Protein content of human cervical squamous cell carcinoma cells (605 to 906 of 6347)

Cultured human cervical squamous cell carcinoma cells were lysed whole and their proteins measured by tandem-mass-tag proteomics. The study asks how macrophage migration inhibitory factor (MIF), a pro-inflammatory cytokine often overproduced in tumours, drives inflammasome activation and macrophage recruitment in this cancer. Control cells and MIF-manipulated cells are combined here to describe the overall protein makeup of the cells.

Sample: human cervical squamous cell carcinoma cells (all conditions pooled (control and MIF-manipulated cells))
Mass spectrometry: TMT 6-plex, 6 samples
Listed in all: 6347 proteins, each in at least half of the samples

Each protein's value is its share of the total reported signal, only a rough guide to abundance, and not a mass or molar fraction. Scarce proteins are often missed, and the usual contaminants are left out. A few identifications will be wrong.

WDR70 (WD repeat-containing protein 70): 0.038%; SUB1 (Activated RNA polymerase II transcriptional coactivator p15): 0.038%; PFKP (ATP-dependent 6-phosphofructokinase, platelet type): 0.038%; NDUFS1: 0.038%; HNRNPC (Heterogeneous nuclear ribonucleoproteins C1/C2): 0.038%; NDUFV1 (NADH dehydrogenase [ubiquinone] flavoprotein 1, mitochondrial): 0.038%; ITGAV (Integrin alpha-V): 0.038%; SCRIB (Protein scribble homolog): 0.038%.
KYNU (Kynureninase): 0.038%; PSMB1 (Proteasome subunit beta type-1): 0.038%; HSD17B12 (Very-long-chain 3-oxoacyl-CoA reductase): 0.038%; CSNK2A1 (Casein kinase II subunit alpha): 0.038%; SRP54 (Signal recognition particle subunit SRP54): 0.038%; ELP1 (Elongator complex protein 1): 0.038%; PARK7 (Parkinson disease protein 7): 0.038%; HSPA4L (Heat shock 70 kDa protein 4L): 0.037%.
CCAR2 (Cell cycle and apoptosis regulator protein 2): 0.037%; DDX42 (ATP-dependent RNA helicase DDX42): 0.037%; COPS2 (COP9 signalosome complex subunit 2): 0.037%; IPO9 (Importin-9): 0.037%; ACSS2 (Acetyl-coenzyme A synthetase, cytoplasmic): 0.037%; MYCBP2 (E3 ubiquitin-protein ligase MYCBP2): 0.037%; ERP44 (Endoplasmic reticulum resident protein 44): 0.037%; PSMA6: 0.037%.
BASP1 (Brain acid soluble protein 1): 0.037%; PARN: 0.037%; ANXA7 (Annexin A7): 0.037%; RNH1 (Ribonuclease inhibitor): 0.037%; WDHD1 (WD repeat and HMG-box DNA-binding protein 1): 0.037%; DDX27: 0.037%; U2SURP (U2 snRNP-associated SURP motif-containing protein): 0.037%; GBF1 (Golgi-specific brefeldin A-resistance guanine nucleotide exchange factor 1): 0.037%.
CDK2: 0.037%; RABGAP1 (Rab GTPase-activating protein 1): 0.037%; SWAP70 (Switch-associated protein 70): 0.037%; MOGS (Mannosyl-oligosaccharide glucosidase): 0.037%; SNRNP70 (U1 small nuclear ribonucleoprotein 70 kDa): 0.037%; ATRX (Transcriptional regulator ATRX): 0.037%; SEPTIN9 (Septin-9): 0.037%; RPS6KA1 (Ribosomal protein S6 kinase alpha-1): 0.037%.
DDX18 (ATP-dependent RNA helicase DDX18): 0.037%; APEH: 0.037%; OSBP (Oxysterol-binding protein 1): 0.037%; PDLIM5 (PDZ and LIM domain protein 5): 0.036%; DIP2B (Disco-interacting protein 2 homolog B): 0.036%; NUP107 (Nuclear pore complex protein Nup107): 0.036%; STXBP1 (Syntaxin-binding protein 1): 0.036%; EIF2A (Eukaryotic translation initiation factor 2A): 0.036%.
EHD1 (EH domain-containing protein 1): 0.036%; ATP6V1B2 (V-type proton ATPase subunit B, brain isoform): 0.036%; ATP5PD (ATP synthase peripheral stalk subunit d, mitochondrial): 0.036%; CSTF3: 0.036%; CTNND1 (Catenin delta-1): 0.036%; CTNNA1 (Catenin alpha-1): 0.036%; BUB3 (Mitotic checkpoint protein BUB3): 0.036%; DHX8 (ATP-dependent RNA helicase DHX8): 0.036%.
GSTP1: 0.036%; TNKS1BP1 (182 kDa tankyrase-1-binding protein): 0.036%; PFKL (ATP-dependent 6-phosphofructokinase, liver type): 0.036%; CUL2 (Cullin-2): 0.036%; MESD (LRP chaperone MESD): 0.036%; NOC2L (Nucleolar complex protein 2 homolog): 0.036%; CC2D1A (Coiled-coil and C2 domain-containing protein 1A): 0.036%; THRAP3 (Thyroid hormone receptor-associated protein 3): 0.036%.
ACOT7 (Cytosolic acyl coenzyme A thioester hydrolase): 0.036%; UQCRC1 (Cytochrome b-c1 complex subunit 1, mitochondrial): 0.036%; GGH (Gamma-glutamyl hydrolase): 0.036%; EIF3I: 0.036%; PRDX5 (Peroxiredoxin-5, mitochondrial): 0.035%; RPL8 (Large ribosomal subunit protein uL2): 0.035%; ATP13A1 (Endoplasmic reticulum transmembrane helix translocase): 0.035%; OGFOD1 (Prolyl 3-hydroxylase OGFOD1): 0.035%.
SLC25A13 (Electrogenic aspartate/glutamate antiporter SLC25A13, mitochondrial): 0.035%; POLR1A (DNA-directed RNA polymerase I subunit RPA1): 0.035%; RAB14 (Ras-related protein Rab-14): 0.035%; UBE2O ((E3-independent) E2 ubiquitin-conjugating enzyme): 0.035%; USP5 (Ubiquitin carboxyl-terminal hydrolase 5): 0.035%; CAPRIN1 (Caprin-1): 0.035%; MDN1 (Midasin): 0.035%; ERC1: 0.035%.
MAT2B (Methionine adenosyltransferase 2 subunit beta): 0.035%; STT3A (Dolichyl-diphosphooligosaccharide--protein glycosyltransferase subunit STT3A): 0.035%; CCDC47 (PAT complex subunit CCDC47): 0.035%; SCP2 (Sterol carrier protein 2): 0.035%; DECR1 (2,4-dienoyl-CoA reductase [(3E)-enoyl-CoA-producing], mitochondrial): 0.035%; WASHC5 (WASH complex subunit 5): 0.035%; AKR1A1 (Aldo-keto reductase family 1 member A1): 0.035%; LRRC47 (Leucine-rich repeat-containing protein 47): 0.035%.
PPP5C (Serine/threonine-protein phosphatase 5): 0.035%; SUCLA2: 0.035%; UFL1 (E3 UFM1-protein ligase 1): 0.035%; FANCD2 (Fanconi anemia group D2 protein): 0.035%; EML4 (Echinoderm microtubule-associated protein-like 4): 0.035%; SRPRA (Signal recognition particle receptor subunit alpha): 0.035%; PSMD5 (26S proteasome non-ATPase regulatory subunit 5): 0.035%; RPN2 (Dolichyl-diphosphooligosaccharide--protein glycosyltransferase subunit 2): 0.035%.
TMEM43 (Transmembrane protein 43): 0.035%; MTA2 (Metastasis-associated protein MTA2): 0.035%; DKC1 (H/ACA ribonucleoprotein complex subunit DKC1): 0.034%; PPM1G (Protein phosphatase 1G): 0.034%; CSK (Tyrosine-protein kinase CSK): 0.034%; PKN2 (Serine/threonine-protein kinase N2): 0.034%; DHX40 (Probable ATP-dependent RNA helicase DHX40): 0.034%; COBLL1: 0.034%.
CHCHD3: 0.034%; LAMB1: 0.034%; APMAP (Adipocyte plasma membrane-associated protein): 0.034%; CALM2: 0.034%; FKBP9 (Peptidyl-prolyl cis-trans isomerase FKBP9): 0.034%; PTPN11 (Tyrosine-protein phosphatase non-receptor type 11): 0.034%; GTF3C4 (General transcription factor 3C polypeptide 4): 0.034%; PRPF4 (U4/U6 small nuclear ribonucleoprotein Prp4): 0.034%.
MYO1D (Unconventional myosin-Id): 0.034%; DOCK5 (Dedicator of cytokinesis protein 5): 0.034%; ALDH2 (Aldehyde dehydrogenase, mitochondrial): 0.034%; LANCL1 (Glutathione S-transferase LANCL1): 0.034%; SQOR (Sulfide:quinone oxidoreductase, mitochondrial): 0.034%; EMC1 (ER membrane protein complex subunit 1): 0.034%; ANXA3 (Annexin A3): 0.034%; SAMM50 (Sorting and assembly machinery component 50 homolog): 0.034%.
LETM1 (Mitochondrial proton/calcium exchanger protein): 0.034%; DNAJA2 (DnaJ homolog subfamily A member 2): 0.034%; USP15 (Ubiquitin carboxyl-terminal hydrolase 15): 0.034%; EIF2S2 (Eukaryotic translation initiation factor 2 subunit 2): 0.034%; EIF3D (Eukaryotic translation initiation factor 3 subunit D): 0.034%; PITPNB (Phosphatidylinositol transfer protein beta isoform): 0.034%; IDH3A (Isocitrate dehydrogenase [NAD] subunit alpha, mitochondrial): 0.033%; GBE1 (1,4-alpha-glucan-branching enzyme): 0.033%.
HSD17B10 (3-hydroxyacyl-CoA dehydrogenase type-2): 0.033%; NAA25 (N-alpha-acetyltransferase 25, NatB auxiliary subunit): 0.033%; XPOT (Exportin-T): 0.033%; TRNT1 (CCA tRNA nucleotidyltransferase 1, mitochondrial): 0.033%; BCAP31 (B-cell receptor-associated protein 31): 0.033%; DBR1 (Lariat debranching enzyme): 0.033%; PPP1R10 (Serine/threonine-protein phosphatase 1 regulatory subunit 10): 0.033%; ARHGDIA (Rho GDP-dissociation inhibitor 1): 0.033%.
SEC24C (Protein transport protein Sec24C): 0.033%; PABPC1 (Polyadenylate-binding protein 1): 0.033%; YWHAQ (14-3-3 protein theta): 0.033%; ALDH5A1 (Succinate-semialdehyde dehydrogenase, mitochondrial): 0.033%; NCAPG2 (Condensin-2 complex subunit G2): 0.033%; TMOD3 (Tropomodulin-3): 0.033%; EIF3M (Eukaryotic translation initiation factor 3 subunit M): 0.033%; KHDRBS1 (KH domain-containing, RNA-binding, signal transduction-associated protein 1): 0.033%.
PABPC4 (Polyadenylate-binding protein 4): 0.033%; WDR36: 0.033%; DDX24 (ATP-dependent RNA helicase DDX24): 0.033%; ZC3HAV1 (Zinc finger CCCH-type antiviral protein 1): 0.033%; TUBGCP2 (Gamma-tubulin complex component 2): 0.033%; CKB (Creatine kinase B-type): 0.033%; STXBP3 (Syntaxin-binding protein 3): 0.033%; HNRNPAB (Heterogeneous nuclear ribonucleoprotein A/B): 0.033%.
RDX (Radixin): 0.033%; RAN: 0.033%; LIMCH1 (LIM and calponin homology domains-containing protein 1): 0.033%; DSTN (Destrin): 0.033%; EIF4B: 0.033%; PSMA3 (Proteasome subunit alpha type-3): 0.033%; ECI1 (Enoyl-CoA delta isomerase 1, mitochondrial): 0.033%; SEC16A (Protein transport protein Sec16A): 0.033%.
ADH5 (Alcohol dehydrogenase class-3): 0.033%; SNW1 (SNW domain-containing protein 1): 0.033%; SFN (14-3-3 protein sigma): 0.033%; PRRC2C: 0.033%; PPME1 (Protein phosphatase methylesterase 1): 0.033%; TMEM214 (Transmembrane protein 214): 0.033%; PDIA6 (Protein disulfide-isomerase A6): 0.033%; AP1B1: 0.033%.
RO60 (RNA-binding protein RO60): 0.033%; PLIN3 (Perilipin-3): 0.033%; POLE (DNA polymerase epsilon catalytic subunit A): 0.032%; VDAC3 (Non-selective voltage-gated ion channel VDAC3): 0.032%; USP24 (Ubiquitin carboxyl-terminal hydrolase 24): 0.032%; ACTR2 (Actin-related protein 2): 0.032%; PSPC1 (Paraspeckle component 1): 0.032%; ADSL (Adenylosuccinate lyase): 0.032%.
ST13 (Hsc70-interacting protein): 0.032%; OGA (Protein O-GlcNAcase): 0.032%; EPS8L2 (Epidermal growth factor receptor kinase substrate 8-like protein 2): 0.032%; MTDH (Protein LYRIC): 0.032%; PAPSS1 (Bifunctional 3'-phosphoadenosine 5'-phosphosulfate synthase 1): 0.032%; CLPX (ATP-dependent clpX-like chaperone, mitochondrial): 0.032%; PRPF3 (U4/U6 small nuclear ribonucleoprotein Prp3): 0.032%; AKAP9 (A-kinase anchor protein 9): 0.032%.
TASOR (Protein TASOR): 0.032%; TSFM (Elongation factor Ts, mitochondrial): 0.032%; TBC1D15 (TBC1 domain family member 15): 0.032%; FLOT1 (Flotillin-1): 0.032%; DIS3 (Exosome complex exonuclease RRP44): 0.032%; AIMP1: 0.032%; SRSF1: 0.032%; PLOD2 (Procollagen-lysine,2-oxoglutarate 5-dioxygenase 2): 0.032%.
NPC1 (NPC intracellular cholesterol transporter 1): 0.032%; CTPS1 (CTP synthase 1): 0.032%; PCBP1 (Poly(rC)-binding protein 1): 0.032%; CHORDC1 (Cysteine and histidine-rich domain-containing protein 1): 0.032%; EIF3CL (Eukaryotic translation initiation factor 3 subunit C-like protein): 0.032%; COLGALT1 (Procollagen galactosyltransferase 1): 0.032%; SNX5 (Sorting nexin-5): 0.032%; MRTO4 (mRNA turnover protein 4 homolog): 0.032%.
VAPA (Vesicle-associated membrane protein-associated protein A): 0.032%; PEPD: 0.032%; STAU1 (Double-stranded RNA-binding protein Staufen homolog 1): 0.032%; SOD1 (Superoxide dismutase [Cu-Zn]): 0.032%; SRI (Sorcin): 0.032%; RPL23A: 0.032%; PNN (Pinin): 0.031%; MYO18A (Unconventional myosin-XVIIIa): 0.031%.
RPL23 (Large ribosomal subunit protein uL14): 0.031%; CWF19L1 (CWF19-like protein 1): 0.031%; SUGT1 (Protein SGT1 homolog): 0.031%; PTPN1 (Tyrosine-protein phosphatase non-receptor type 1): 0.031%; KDM1A (Lysine-specific histone demethylase 1A): 0.031%; RANGAP1 (Ran GTPase-activating protein 1): 0.031%; C11orf54 (Ester hydrolase C11orf54): 0.031%; CACYBP (Calcyclin-binding protein): 0.031%.
NOP2 (28S rRNA (cytosine(4447)-C(5))-methyltransferase): 0.031%; POFUT1 (GDP-fucose protein O-fucosyltransferase 1): 0.031%; NIT2 (Omega-amidase NIT2): 0.031%; WDR3 (WD repeat-containing protein 3): 0.031%; NUCB1 (Nucleobindin-1): 0.031%; ELAC2 (Zinc phosphodiesterase ELAC protein 2): 0.031%; SET (Protein SET): 0.031%; BIRC6 (Dual E2 ubiquitin-conjugating enzyme/E3 ubiquitin-protein ligase BIRC6): 0.031%.
PSMB2 (Proteasome subunit beta type-2): 0.031%; CLTB (Clathrin light chain B): 0.031%; TFG (Protein TFG): 0.031%; EIF3F (Eukaryotic translation initiation factor 3 subunit F): 0.031%; PCNT (Pericentrin): 0.031%; PMPCA (Mitochondrial-processing peptidase subunit alpha): 0.031%; PNPLA6 (Patatin-like phospholipase domain-containing protein 6): 0.031%; RBM12 (RNA-binding protein 12): 0.031%.
TNPO3 (Transportin-3): 0.031%; PSME3 (Proteasome activator complex subunit 3): 0.031%; PSMA7 (Proteasome subunit alpha type-7): 0.031%; HGS (Hepatocyte growth factor-regulated tyrosine kinase substrate): 0.031%; RFC5 (Replication factor C subunit 5): 0.031%; GSPT1 (Eukaryotic peptide chain release factor GTP-binding subunit ERF3A): 0.031%; CMTR1 (Cap-specific mRNA (nucleoside-2'-O-)-methyltransferase 1): 0.031%; P4HA1 (Prolyl 4-hydroxylase subunit alpha-1): 0.031%.
PTGFRN (Prostaglandin F2 receptor negative regulator): 0.031%; EIF2B1 (Translation initiation factor eIF2B subunit alpha): 0.031%; MYO5A (Unconventional myosin-Va): 0.031%; WDR12 (Ribosome biogenesis protein WDR12): 0.031%; LMAN2 (Vesicular integral-membrane protein VIP36): 0.031%; TES (Testin): 0.031%; RFC2 (Replication factor C subunit 2): 0.031%; TIMM44 (Mitochondrial import inner membrane translocase subunit TIM44): 0.031%.
GLO1 (Lactoylglutathione lyase): 0.031%; PSIP1 (PC4 and SFRS1-interacting protein): 0.031%; PRPF40A: 0.03%; GRIPAP1 (GRIP1-associated protein 1): 0.03%; PLAA (Phospholipase A-2-activating protein): 0.03%; CTSD (Cathepsin D): 0.03%; ME1 (NADP-dependent malic enzyme): 0.03%; DYNC1LI2 (Cytoplasmic dynein 1 light intermediate chain 2): 0.03%.
ADSS2 (Adenylosuccinate synthetase isozyme 2): 0.03%; ARPC1B (Actin-related protein 2/3 complex subunit 1B): 0.03%; SKP1 (S-phase kinase-associated protein 1): 0.03%; VAC14 (Protein VAC14 homolog): 0.03%; DLST (Dihydrolipoyllysine-residue succinyltransferase component of 2-oxoglutarate dehydrogenase complex, mitochondrial): 0.03%; RPL15 (Large ribosomal subunit protein eL15): 0.03%; CLUH: 0.03%; RBM28 (RNA-binding protein 28): 0.03%.
RAB3GAP2 (Rab3 GTPase-activating protein non-catalytic subunit): 0.03%; ME2 (NAD-dependent malic enzyme, mitochondrial): 0.03%; AC011462.2: 0.03%; CMPK2 (UMP-CMP kinase 2, mitochondrial): 0.03%; NUCB2 (Nucleobindin-2): 0.03%; GNA13 (Guanine nucleotide-binding protein subunit alpha-13): 0.03%; ARHGAP35: 0.03%; NCAPD3 (Condensin-2 complex subunit D3): 0.03%.
NXF1 (Nuclear RNA export factor 1): 0.03%; PSMB5 (Proteasome subunit beta type-5): 0.03%; STRBP (Spermatid perinuclear RNA-binding protein): 0.03%; ANAPC7 (Anaphase-promoting complex subunit 7): 0.03%; FUS (RNA-binding protein FUS): 0.03%; ILK: 0.03%; AK3 (GTP:AMP phosphotransferase AK3, mitochondrial): 0.03%; PSME1 (Proteasome activator complex subunit 1): 0.03%.
RTF1 (RNA polymerase-associated protein RTF1 homolog): 0.03%; CCDC6 (Coiled-coil domain-containing protein 6): 0.03%; GSTK1 (Glutathione S-transferase kappa 1): 0.03%; SLC25A12 (Electrogenic aspartate/glutamate antiporter SLC25A12, mitochondrial): 0.03%; EFHD2 (EF-hand domain-containing protein D2): 0.029%; WASHC4: 0.029%; SQLE (Squalene monooxygenase): 0.029%; PACSIN2 (Protein kinase C and casein kinase substrate in neurons protein 2): 0.029%.
TBL3 (Transducin beta-like protein 3): 0.029%; MCCC2 (Methylcrotonoyl-CoA carboxylase beta chain, mitochondrial): 0.029%; RAC1 (Ras-related C3 botulinum toxin substrate 1): 0.029%; SERPINB5 (Serpin B5): 0.029%; RBM14 (RNA-binding protein 14): 0.029%; SHTN1 (Shootin-1): 0.029%; IDI1 (Isopentenyl-diphosphate Delta-isomerase 1): 0.029%; PUM3 (Pumilio homolog 3): 0.029%.
ABCF2: 0.029%; IPO4 (Importin-4): 0.029%; ADNP (Activity-dependent neuroprotector homeobox protein): 0.029%; GLA (Alpha-galactosidase A): 0.029%; SBDS (Ribosome maturation protein SBDS): 0.029%; ARPC1A (Actin-related protein 2/3 complex subunit 1A): 0.029%.